## Targeted anionic compatible solutes in the Antarctic sea-ice diatom Nitzschia lecointei at −1 °C and salinity 32

The large Antarctic sea-ice diatom Nitzschia lecointei was grown axenically at −1 °C in artificial seawater of salinity 32. These cultures formed part of a wider set grown at two temperatures and two salinities to test how growth conditions shape metabolite profiles. The relative abundance of a targeted panel of polar anions, including sulfonates, sugars and pyroglutamic acid, was measured in filtered cells.

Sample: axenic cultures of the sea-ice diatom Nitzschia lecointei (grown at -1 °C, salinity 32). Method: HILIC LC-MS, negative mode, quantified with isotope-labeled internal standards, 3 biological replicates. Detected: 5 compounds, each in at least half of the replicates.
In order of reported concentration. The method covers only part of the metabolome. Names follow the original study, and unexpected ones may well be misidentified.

2,3-Dihydroxypropane-1-sulfonate
Pyroglutamic acid
Sucrose; found in 2 of 3
Trehalose
Sulfolactic acid

Both disaccharides are known to act as compatible solutes in algae.